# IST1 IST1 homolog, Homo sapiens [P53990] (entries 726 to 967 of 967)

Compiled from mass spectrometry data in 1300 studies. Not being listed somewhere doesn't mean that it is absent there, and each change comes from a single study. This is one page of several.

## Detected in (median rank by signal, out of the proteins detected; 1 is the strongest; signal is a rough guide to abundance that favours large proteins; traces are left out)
• HEK293T cells (Homo sapiens with Severe acute respiratory syndrome coronavirus 2) [#3200 of 5200 (1 study)]
• dentate gyrus [#3200 of 4900 (1 study)]
• colon cancer cells [#3600 of 6100 (1 study)]
• CaOV3 cells [#3300 of 5000 (1 study)]
• aortic smooth muscle cells [#3400 of 5300 (1 study)]
• A375R cells [#3700 of 5600 (1 study)]
• metastatic pancreatic ductal adenocarcinoma tumor [#4200 of 7000 (1 study)]

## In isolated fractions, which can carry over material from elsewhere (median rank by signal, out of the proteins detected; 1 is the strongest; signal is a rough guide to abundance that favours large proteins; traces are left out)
• Caco-2 cells, extracellular vesicles [#6 of 1700 (1 study)]
• COLO 205 cells, extracellular vesicles [#31 of 2100 (1 study)]
• ARPE-19 cells, extracellular vesicles [#44 of 1700 (1 study)]
• HUVEC, extracellular vesicles (Homo sapiens with Zika virus) [#32 of 660 (1 study)]
• urine, extracellular vesicles [#49 of 1000 (12 studies, middle half 15 to 160)]
• amniotic fluid, extracellular vesicles [#110 of 3400 (3 studies, 49 to 170)]
• HEK293T cells, extracellular vesicles [#95 of 2300 (4 studies, 66 to 250)]
• H1299 cells, extracellular vesicles [#56 of 640 (1 study)]
• MT-2 cells, extracellular vesicles (Homo sapiens with human T-lymphotropic virus 1) [#54 of 570 (1 study)]
• HIPEC cells, extracellular vesicles [#120 of 2200 (1 study)]
• MCF10A cells, extracellular vesicles [#100 of 1500 (2 studies, 24 to 180)]
• C91/PL cells, virions (Homo sapiens with Human T-lymphotropic virus 1) [#120 of 2100 (1 study)]
• HT-29 cells, extracellular vesicles [#130 of 2300 (1 study)]
• HIPEC cells, extracellular vesicles (Homo sapiens with Human betaherpesvirus 5) [#140 of 2300 (1 study)]
• SW480 cells, extracellular vesicles [#130 of 2000 (1 study)]
• PC-3 cells, extracellular vesicles [#83 of 670 (1 study)]
• brain microvascular endothelial cells, extracellular vesicles (Homo sapiens with Escherichia coli) [#110 of 1200 (1 study)]
• HCT116 cells, extracellular vesicles [#140 of 1800 (1 study)]
• LAPC-4 cells, extracellular vesicles [#280 of 5600 (1 study)]
• IGR37 cells, insoluble secretome fraction [#80 of 420 (1 study)]
• K562 cells, extracellular vesicles [#170 of 1700 (2 studies, 56 to 280)]
• LoVo cells, extracellular vesicles [#210 of 2000 (1 study)]
• PANC-1 cells, extracellular vesicles [#290 of 2500 (1 study)]
• ARPE-19 cells, late endosomes [#280 of 2400 (1 study)]
• OMM2.5 cells, extracellular vesicles [#230 of 1600 (1 study)]
• A549 cells, late endosomes (Homo sapiens with Influenza A virus) [#510 of 7200 (1 study)]
• endothelial cells, extracellular vesicles [#200 of 1100 (1 study)]
• A549 cells, early endosomes (Homo sapiens with Influenza A virus) [#580 of 7400 (1 study)]
• AGS cells, extracellular vesicles [#270 of 1400 (1 study)]
• cardiac progenitor cells, extracellular vesicles [#240 of 1100 (2 studies, 120 to 350)]
• SK-OV-3 cells, extracellular vesicles [#250 of 1200 (1 study)]
• seminal plasma, extracellular vesicles [#340 of 2200 (1 study)]
• PLB-985 cells, extracellular vesicles (Homo sapiens with Aspergillus fumigatus) [#280 of 1500 (1 study)]
• AGS cells, extracellular vesicles (Homo sapiens with Helicobacter pylori) [#300 of 1600 (1 study)]
• MOLM-14 cells, extracellular vesicles [#400 of 2800 (1 study)]
• MDA-MB-231 cells, extracellular vesicles [#320 of 1800 (3 studies, 200 to 370)]
• MCF7 cells, extracellular vesicles [#240 of 940 (1 study)]
• iPSC-derived astrocytes, extracellular vesicles [#480 of 3600 (1 study)]
• ARPE-19 cells, early endosomes [#420 of 2600 (1 study)]
• Expi293F cells, extracellular vesicles [#480 of 2900 (1 study)]
• glioma cells, extracellular vesicles [#280 of 980 (1 study)]
• PLB-985 cells, extracellular vesicles [#350 of 1500 (1 study)]
• iPSC-derived astrocytes, extracellular vesicles (Homo sapiens with JC polyomavirus) [#570 of 3600 (1 study)]
• HEK293T cells, lysosomes [#500 of 2600 (1 study)]
• vascular smooth muscle cells, extracellular vesicles [#620 of 3900 (1 study)]
• ASC52telo cells, extracellular vesicles [#620 of 3700 (1 study)]
• ascites, extracellular vesicles [#570 of 2900 (1 study)]
• brain microvascular endothelial cells, extracellular vesicles [#500 of 2200 (2 studies, 140 to 850)]
• K562 cells, lysosomal insoluble fraction [#700 of 3600 (1 study)]
• kidney tubulointerstitium, cellular fraction [#540 of 2000 (1 study)]
• NGP cells, plasma membrane [#910 of 5500 (1 study)]
• spinal cord, synaptoneurosomes [#920 of 5500 (1 study)]
• Caco-2 cells, culture medium [#580 of 2200 (1 study)]
• foreskin fibroblasts, cytoplasm [#990 of 5900 (1 study)]
• BEAS-2B cells, nucleus [#780 of 3600 (1 study)]
• SH-SY5Y cells, plasma membrane [#900 of 4600 (1 study)]
• BLaER1 cells, chromatin [#930 of 4800 (1 study)]
• NCI-H358 cells in decellularized lung scaffold, extracellular matrix extract (Homo sapiens with Rattus norvegicus) [#740 of 3000 (1 study)]
• SW480 cells, culture medium [#970 of 5100 (1 study)]
• Jurkat cells, extracellular vesicles [#890 of 4100 (2 studies, 770 to 1000)]
• rhabdomyosarcoma cells, membranes [#810 of 3300 (1 study)]
• umbilical vein endothelial cells, mitochondria (Homo sapiens with Acinetobacter baumannii) [#710 of 2600 (1 study)]
• K562 cells, lysosomes [#860 of 3700 (1 study)]
• NLF cells, plasma membrane [#960 of 4300 (1 study)]
• brain white matter, myelin [#1000 of 4600 (1 study)]
• iPSC-derived astrocytes, culture medium [#830 of 3100 (1 study)]
• NB-EBC1 cells, plasma membrane [#1100 of 5000 (1 study)]
• kidney organoids, cellular fraction [#960 of 4100 (1 study)]
• nasal epithelial cells, mucus [#950 of 4000 (1 study)]
• NBL-S cells, plasma membrane [#1000 of 4800 (1 study)]
• LNCaP cells, extracellular vesicles [#940 of 3800 (1 study)]
• bronchial epithelial cells, mucus [#980 of 4000 (1 study)]
• induced pluripotent stem cells, mitochondria-enriched membranes [#910 of 3300 (1 study)]
• Huh7 cells, cytoplasm [#1300 of 5700 (1 study)]
• SK-N-AS cells, plasma membrane [#1100 of 4400 (1 study)]
• colorectal cancer cell lines, culture medium [#1100 of 4100 (1 study)]
• neuroblastoma xenograft, plasma membrane [#1100 of 4400 (1 study)]
• LS1034 cells, culture medium [#1300 of 5700 (1 study)]
• pancreatic cancer cell lines, culture medium [#1100 of 4100 (1 study)]
• K562 cells, NP-40-soluble fraction [#1400 of 5400 (1 study)]
• engineered vascular tissue, soluble extract [#1700 of 8100 (1 study)]
• lung cancer cell lines, culture medium [#1200 of 4100 (1 study)]
• HBEC34-KT cells, culture medium [#1400 of 5000 (1 study)]
• SK-N-BE(2)-C cells, plasma membrane [#1400 of 4900 (1 study)]
• IMR-90 cells, soluble fraction [#1600 of 7100 (1 study)]
• IMR-5 cells, plasma membrane [#1300 of 4500 (1 study)]
• PC-3 cells, membranes [#1400 of 4600 (1 study)]
• cerebral cortex, microvessels [#1600 of 6100 (1 study)]
• metastatic melanoma tissue, extracellular vesicles [#1600 of 6000 (1 study)]
• glioblastoma cells, mitochondria-associated membranes [#1800 of 7500 (1 study)]
• HEK293F cells, cytoplasm [#1600 of 5700 (1 study)]
• fibroblasts, cytosol [#1700 of 6100 (1 study)]
• IMR-90 cells, insoluble fraction [#1800 of 7300 (1 study)]
• cerebral cortex, synaptoneurosomes [#1600 of 5400 (1 study)]
• fibroblasts, cytosol (Homo sapiens with Murine respirovirus) [#1700 of 5900 (1 study)]
• fibroblasts, organelles (Homo sapiens with Murine respirovirus) [#2000 of 6700 (1 study)]

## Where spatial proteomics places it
• cytosol [NCI-H2009 cells, SGBS adipocytes, SGBS preadipocytes, THP-1 cells, iPSC-CMs]
• endoplasmic reticulum (UniProt gives cytoplasmic vesicle and cytoplasm) [MRC-5 cells, fibroblasts]

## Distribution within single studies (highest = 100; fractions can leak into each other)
• BT-20 cells 100, MCF7 cells 78, HCC1419 cells 69, SUM149PT cells 68, down to HCC1143 cells 54
• Kupffer cells 100, hepatic stellate cells 32, liver sinusoidal endothelial cells 17, hepatocytes 3
• embryoid bodies 100, induced pluripotent stem cells 88, foreskin fibroblasts 55
• embryoid bodies 100, embryonic stem cells 100, foreskin fibroblasts 57
• embryoid bodies 100, embryonic stem cells 89, foreskin fibroblasts 56
• SET-2 cells 100, Kasumi-1 cells 99, EOL-1 cells 97, SD-1 cells 93, down to MM6 cells 38
• SK-MEL-1 cells 100, G-361 cells 70, A375 cells 61, SH-4 cells 53, down to SK-MEL-3 cells 39
• COG-LL-402h cells 100, RCH-ACV cells 61, PF-382 cells 55, COG-LL-355h cells 53, down to BE-13 cells 18
• TT cells 100, COR-L24 cells 41, SU.86.86 cells 33, KYSE-270 cells 33
• embryonic stem cells 100, 2102Ep cells 94, foreskin fibroblasts 34
• Caco-2 cells membranes 100, PNT2 cells membranes 25
• HepG2 cells 100, Huh7 cells 92, Hep3B cells 64, PH5CH hepatocytes 56, down to HLE cells 37
• NCI-H2030 cells 100, SK-MEL-147 cells 97, MCF7 cells 93, SK-MEL-2 cells 74, down to K562 cells 47
• Panc 10.05 cells 100, HPAC cells 95, AsPC-1 cells 58, PANC-1 cells 46, down to SW1990 cells 40
• HepG2 cells 100, Huh7 cells 93, PH5CH-LTm cells 77, PH5CM-LTb1 cells 74, down to HLE cells 38
• SK-OV-3 cells 100, IGROV1 cells 92, A2780 cells 87, KURAMOCHI cells 84, down to ES-2 cells 35
• fractions of DiFi cells: extracellular vesicles 100, heavy extracellular vesicles 27
• fractions of MDA-MB-231 cells: small extracellular vesicles 100, large extracellular vesicles 50, motile vesicles 14, blebbisomes 13

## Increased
• PeS-9 (4 µM, 48 h) vs DMSO vehicle, in human 22Rv1 prostate cancer cells: 2× (n=3)
• term vs second trimester gestation, in extracellular vesicles isolated from human amniotic fluid: 3× (n=6)
• 24 h after induction vs uninduced, both DMSO vehicle, in chromatin fraction of human BLaER1 cells: 1.6× (n=3)
• 7 days storage vs immediate processing, citrate tube, in large extracellular vesicles isolated from blood plasma of healthy adults: 23× (n=3)
• covalent PIN1 inhibitor CL41 vs DMSO, in cultured human cells: 1.4× (n=2)
• gefitinib-resistant HCC827/GR vs parental HCC827, in human HCC827 lung adenocarcinoma cells: 3.7× (n=3)
• TGFB1 (10 ng/mL, 48 h) vs untreated, in human HCCLM3 hepatocellular carcinoma cells: 1.6× (n=3)
• miR-940 overexpression vs control pre-miR transfection, in human HT-1080 fibrosarcoma cells: 1.5× (n=4)
• day 7 vs day 0 of differentiation, in human imBMEP-A immortalized bone marrow erythroid progenitor cells: 1.7× (n=8)
• iPSC 201B7 vs parental dermal fibroblasts, in human induced pluripotent stem cells 201B7 vs human dermal fibroblasts HDF1388 in culture: quantified only in iPSC (n=3)
• basal-out suspension culture vs Matrigel culture, both in differentiation medium for 6 days, in human jejunal enteroids derived from adult stem cells: 1.6× (n=4)
• apical-out suspension culture vs Matrigel culture, both in differentiation medium for 6 days, in human jejunal enteroids derived from adult stem cells: 2.2× (n=4)
• PMA vs untreated, in SNORD127-inactivated cells, in human K562 cells with SNORD127 gene inactivated: 2× (n=3)
• PMA vs untreated, in SNORD98-inactivated cells, in human K562 cells with SNORD98 gene inactivated: 1.8× (n=4)
• MYLIP knockdown vs non-targeting control, in lysosomes isolated by Lyso-IP from human K562 CRISPRi cells (total lysosomal extract): 3× (n=3)
• ATP6V1E1 knockdown vs non-targeting control, in lysosomes isolated by Lyso-IP from human K562 CRISPRi cells (total lysosomal extract): 1.6× (n=3)
• chromophobe renal cell carcinoma tumour vs adjacent healthy kidney tissue, in adjacent non-tumour kidney tissue from patients with chromophobe renal cell carcinoma: 1.6× (n=10)
• differentiation day 4 (96 h) vs proliferating myoblasts (day -1), in immortalized human KM155C25 skeletal muscle satellite cells: 1.4× (n=3)
• aortic valve stenosis vs mitral valve regurgitation, in left ventricular myocardial tissue of human adults: 1.5× (n=17)
• severe alcohol-related hepatitis vs alcohol-related cirrhosis, in RIPA-soluble protein fraction of human liver tissue: 1.6× (n=12)
• day 15 of differentiation vs day 0, wild type, in human LUHMES cells differentiated towards neurons in culture: 2.3× (n=3)
• fibrotic honeycomb airways vs non-fibrotic control airways, in airway cells laser-microdissected from human lung tissue sections: 1.6× (n=6)
• cisplatin-resistant vs cisplatin-sensitive, in human MDA-MB-231 triple-negative breast cancer cells: 1.5× (n=3)
• palbociclib (7 days) vs DMSO, in serum-containing medium, in human MDA-MB-231 breast cancer cells: 1.5× (n=2)
• palbociclib (7 days) vs DMSO, serum-free medium for the last 24 h, in human MDA-MB-231 breast cancer cells: 1.6× (n=3)
• retinoic acid (7 days) vs vehicle, in human SH-SY5Y neuroblastoma cells: 1.5× (n=3)
• differentiation for 10 days vs undifferentiated, wild type, in human SH-SY5Y neuroblastoma cells: 1.6× (n=3)
• periprosthetic joint infection vs non-infectious arthroplasty failure, in sonicate fluid from arthroplasty components removed at revision surgery from people: 2.5× (n=24)
• MZ1-resistant vs parental, in human SUM159 breast cancer cells: 1.9× (n=4)
• SW620 vs SW480 cells, in human SW620 colorectal adenocarcinoma cells vs human SW480 colorectal adenocarcinoma cells: 1.9× (n=3)
• PMA-differentiated M0 macrophages vs undifferentiated THP-1 monocytes, in PMA-differentiated human THP-1 macrophages vs human THP-1 cells: 1.8× (n=3)
• H2O2 (60 min) vs untreated, in chromatin fraction of human U2OS cells: 2.9× (n=4)

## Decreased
• 22Rv1 prostate cancer cells vs benign RWPE-1 cells, both in MEM, in human 22Rv1 prostate cancer cells vs human RWPE-1 benign prostate epithelial cells: 1.5× (n=3)
• EBV infection (2 days) vs uninfected, in primary B cells isolated from human peripheral blood and cultured: 1.4× (n=3)
• EBV infection (4 days) vs uninfected, in primary B cells isolated from human peripheral blood and cultured: 2.1× (n=3)
• EBV infection (7 days) vs uninfected, in primary B cells isolated from human peripheral blood and cultured: 2× (n=3)
• EBV infection (14 days) vs uninfected, in primary B cells isolated from human peripheral blood and cultured: 2.1× (n=3)
• EBV infection (28 days) vs uninfected, in primary B cells isolated from human peripheral blood and cultured: 1.9× (n=3)
• adipogenic differentiation (14 days) vs undifferentiated, in human bone marrow-derived mesenchymal stromal cells expanded in culture: 2.1× (n=5)
• development group (neonates and infants) vs children and adults, in brain microvessels isolated from post-mortem human cortex: 2.4× (n=10)
• cortical organoids (BrainPhys medium) vs undifferentiated iPSCs, in 10-week cortical organoids differentiated from human induced pluripotent stem cells vs human induced pluripotent stem cells (UCLiOO017-A-1 line): 2.1× (n=3)
• MLN4924 vs DMSO in complete medium, in human HEK293T cells: 1.6× (n=4)
• MLN4924 vs DMSO in cysteine-free medium, in human HEK293T cells: 2× (n=4)
• narciclasine (24 h) vs DMSO, in human HMC3 microglial cells: 1.6× (n=3)
• JC polyomavirus infection (day 14) vs mock infection, in small extracellular vesicles from the supernatant of human iPSC-derived astrocytes: 1.6× (n=4)
• JC polyomavirus infection (day 21) vs mock infection, in small extracellular vesicles from the supernatant of human iPSC-derived astrocytes: 1.6× (n=4)
• JC polyomavirus infection (day 28) vs mock infection, in small extracellular vesicles from the supernatant of human iPSC-derived astrocytes: 2× (n=4)
• TNFα and IL-1β stimulation (14 days) vs unstimulated, in small extracellular vesicles from the supernatant of human iPSC-derived astrocytes: 1.6× (n=5)
• day 60 vs day 5 of maturation, cTnC D65A mutant, in human iPSC-derived cardiomyocytes: 2.8× (n=3)
• day 5 vs day 3 of doxycycline-induced NGN3 differentiation, in human NGN3-inducible iPSC-derived neurons (NGN3m line) differentiated in culture: 1.6× (n=3)
• day 7 of differentiation vs day 0 iPSCs, in human Ff-I01 iPSCs differentiated into hepatocyte-like cells in 2D culture: 1.6× (n=3)
• day 9 of differentiation vs day 0 iPSCs, in human Ff-I01 iPSCs differentiated into hepatocyte-like cells in 2D culture: 1.5× (n=3)
• day 11 of differentiation vs day 0 iPSCs, in human Ff-I01 iPSCs differentiated into hepatocyte-like cells in 2D culture: 1.4× (n=3)
• day 13 of differentiation vs day 0 iPSCs, in human Ff-I01 iPSCs differentiated into hepatocyte-like cells in 2D culture: 1.7× (n=3); this study has 2 more such comparisons
• 100 nM crenolanib vs DMSO control, in extracellular vesicles secreted by human MOLM-14 acute myeloid leukemia cells: 1.5× (n=3)
• 10 nM crenolanib plus 50 nM HPI-1 vs DMSO control, in extracellular vesicles secreted by human MOLM-14 acute myeloid leukemia cells: 1.4× (n=3)
• radioresistant OE33R vs parental radiosensitive OE33P, in human OE33 oesophageal adenocarcinoma cells: 1.7× (n=4)
• 500 nM brequinar (7 days) vs DMSO, in human PaTu-8902 pancreatic cancer cells: 1.4× (n=3)
• DYRK1A shRNA vs scramble control, both with doxycycline for 72 h, in human U251 glioblastoma cells carrying doxycycline-inducible shRNA: 1.5× (n=3)
• CKD stage 5 vs healthy controls, in urine of adult people: 32× (n=6)
• CKD stage 5 vs CKD stage 1, in urine of adult people: 26× (n=9)
• recipients 4 weeks after transplantation vs donors before transplantation, in urine of people in living kidney transplantation: 4× (n=23)
• recipients 1 year after transplantation vs donors before transplantation, in urine of people in living kidney transplantation: 2.4× (n=4)

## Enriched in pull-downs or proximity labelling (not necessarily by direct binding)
• nsp1-BioID2 pull-down vs BioID2-HA control pull-down, in streptavidin pull-downs of biotinylated proteins from human HEK293 cells expressing BioID2 fusions: quantified only in nsp1-BioID2 (n=2)
• APEX2-CFTR WT pull-down vs non-transfected cells, in streptavidin pull-downs of biotinylated proteins from human HEK293 cells: quantified only in APEX2-CFTR WT (n=3)
• DOR-APEX2 pull-down vs cytoplasmic GFP-APEX2 pull-down, both with non-targeting siRNA, in streptavidin pull-downs of APEX2-biotinylated proteins from human HEK293 Flp-In cells: 2× (n=3)
• HA-miniTurboID-DPP9 S730A pull-down vs cells without bait, both with thapsigargin, in streptavidin pull-downs of biotinylated proteins from human HEK293 DPP9 knockout Flp-In T-REx cells: quantified only in mTB-DPP9 S730A bait (n=2)
• GAG-BCAP pull-down vs GAG-eDHFR control, in Virotrap particles released from human HEK293T cells: 2.6× (n=3)
• mature ISG15 bait vs eDHFR bait, both with interferon-α for 24 h, in anti-FLAG Virotrap particle pull-downs from human HEK293T cells: 3.3× (n=4)
• non-conjugatable ISG15 bait vs eDHFR bait, both with interferon-α for 24 h, in anti-FLAG Virotrap particle pull-downs from human HEK293T cells: 2.8× (n=4)
• ISG15 precursor bait vs eDHFR bait, both with interferon-α for 24 h, in anti-FLAG Virotrap particle pull-downs from human HEK293T cells: 3× (n=4)
• Gag-SspH2 pull-down vs Gag-eDHFR control, in anti-FLAG pull-downs of virus-like particles from the medium of human HEK293T cells: 2.8× (n=2)
• UBXN6 full-length pull-down vs eDHFR control, in Virotrap particle anti-FLAG pull-downs from human HEK293T cells: 2.6× (n=3)
• wild-type ZFP36L1-APEX2 pull-down vs GFP-APEX2 control, in streptavidin pull-downs of APEX2-labelled proteins from human HEK293T cells expressing APEX2 fusion constructs: 3× (n=3)
• APEX2-CCNF biotinylation with biotin-phenol vs without biotin-phenol, in streptavidin pull-downs from human SH-SY5Y cells stably expressing myc-APEX2-CCNF: quantified only in with biotin-phenol (n=3)
• FRS2-APEX2 pull-down vs FRS2-mNeonGreen no-APEX control, in serum-free medium, in streptavidin pull-downs of biotin-phenol-labeled proteins from human UW228 medulloblastoma cells expressing FRS2 fusions: 2× (n=3)

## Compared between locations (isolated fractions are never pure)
• embryonal carcinoma cells vs foreskin fibroblasts, in Homo sapiens: 2.8× higher (n=3)
• heparin cation exchange peak vs protein extract, in guanidine-HCl extracts of thoracic aortic aneurysm tissue from patients: 4.8× lower (n=4)
• CAF secretome vs colorectal cancer cell secretome, in Homo sapiens culture medium: 1.4× lower (n=9)
• P1 subpopulation vs unfractionated bulk sEVs, in Homo sapiens cardiac progenitor cells extracellular vesicles: 1.8× higher (n=4)
• P3 vs P2 subpopulation, in small extracellular vesicles from human cardiac progenitor cell cultures, SEC-separated: 1.9× lower (n=4)
• nucleus vs cytosol, resting cells, in Homo sapiens CD4+ T cells: 4× lower (n=3)
• membrane/organelle fraction vs cytosol, resting cells, in Homo sapiens CD4+ T cells: 3.4× lower (n=3)
• exomeres vs extracellular vesicle pellet, 2D culture, in conditioned medium of human DiFi colorectal cancer cells: quantified only in EV pellet 2D (n=3)
• supermeres vs extracellular vesicle pellet, 2D culture, in conditioned medium of human DiFi colorectal cancer cells: 14× lower (n=3)
• exomeres vs extracellular vesicle pellet, 3D culture, in conditioned medium of human DiFi colorectal cancer cells: quantified only in EV pellet 3D (n=3)
• supermeres vs extracellular vesicle pellet, 3D culture, in conditioned medium of human DiFi colorectal cancer cells: 6.5× lower (n=3)
• non-vesicular fraction vs small EVs, in conditioned medium of human DiFi colorectal cancer cells grown in a 3D hollow-fiber bioreactor: quantified only in Small EVs (n=4)
• embryonic stem cells vs foreskin fibroblasts, in Homo sapiens: 2.9× higher (n=3)
• fibroblastic foci vs IPF alveoli, in laser-capture microdissected formalin-fixed lung tissue from humans: 2.1× higher (n=12)
• fibroblasts vs iPSCs, in Homo sapiens: 1.6× lower (n=3)
• foreskin fibroblasts vs H9 embryonic stem cells, in Homo sapiens: 1.7× lower (n=3)
• foreskin fibroblasts vs HS980 embryonic stem cells, in Homo sapiens: 1.6× lower (n=3)
• nuclear vs cytoplasmic fraction, mock-infected, in Homo sapiens foreskin fibroblasts: 1.9× lower (n=3)
• nuclear fraction vs cytoplasmic fraction, in Homo sapiens HEK293F cells: 2.7× lower (n=4)
• hepatic stellate cells vs hepatocytes, in Homo sapiens: 7.8× higher (n=3)
• HepG2 cells vs PH5CH hepatocytes, in Homo sapiens: 1.8× higher (n=3)
• HT-29 cells vs iPSCs, in Homo sapiens: 1.4× lower (n=3)
• neurites vs somata, wild-type ZNF804A, in Homo sapiens iPSC-derived cortical neurons: 1.9× higher (n=5)
• KURAMOCHI vs OVSAHO cells, in Homo sapiens: 1.7× higher (n=6)
• KURAMOCHI vs NIHOVCAR3 cells, in Homo sapiens: 1.6× higher (n=6)
• KURAMOCHI vs CAOV3 cells, in Homo sapiens: 1.9× higher (n=6)
• liver sinusoidal endothelial cells vs hepatocytes, in Homo sapiens: 5.3× higher (n=3)
• low-density vs normal-density neutrophils, both from G-CSF-treated donors, in Homo sapiens: 2.2× lower (n=6)
• MoVes vs small EVs, in extracellular vesicles from human MDA-MB-231 breast cancer cells: 6.8× lower (n=3)
• extracellular vesicle fraction vs soluble factor fraction, in serum-free conditioned medium of human MRC5 lung fibroblasts: 23× higher (n=5)
• nucleus vs whole cell input, in human neural stem cells: 1.6× lower (n=4)
• nucleus vs cytosol, in human neural stem cells: 1.7× lower (n=4)
• small extracellular vesicles vs cell lysate, in human SW480 colorectal cancer cells: 2.6× higher (n=3)
• small membrane-bound remnants vs cell lysate, in human SW480 colorectal cancer cells: 2.8× lower (n=3)
• small extracellular vesicles vs cell lysate, in human SW620 colorectal cancer cells: 7.1× higher (n=3)
• large extracellular vesicles vs cell lysate, in human SW620 colorectal cancer cells: 2.4× higher (n=3)
• extracellular vesicles vs whole cell lysate, in Homo sapiens trophectoderm stem cells: 2× higher (n=6)
• white matter vs cortex in control brain, in laser-microdissected formalin-fixed post-mortem human brain tissue: 1.9× higher (n=3)

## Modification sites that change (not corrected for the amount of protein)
• K7 ubiquitylation (GlyGly on lysine) (P53990): atrial fibrillation vs sinus rhythm, in left atrial appendage tissue of patients undergoing cardiac valve surgery: 1.5× lower (n=3)
• S307 phosphorylation (P53990): 30 min anti-IgM stimulation vs unstimulated, both with DMSO solvent, in human BL-2 Burkitt lymphoma cells: 2× higher (n=2)
• S307 phosphorylation (P53990): 10% serum (10 min) vs untreated, in human ML-1 cells: 1.7× higher (n=4)
• S4 phosphorylation (P53990): Prostetin (250 nM, 1 h) vs DMSO, both stimulated with bFGF, in human D425 medulloblastoma cells: 1.4× lower (n=3)
• Y43 phosphotyrosine (P53990): CRP-XL (10 µg/ml, 5 min) vs resting, in washed blood platelets from healthy adult volunteers: 1.8× lower (n=5)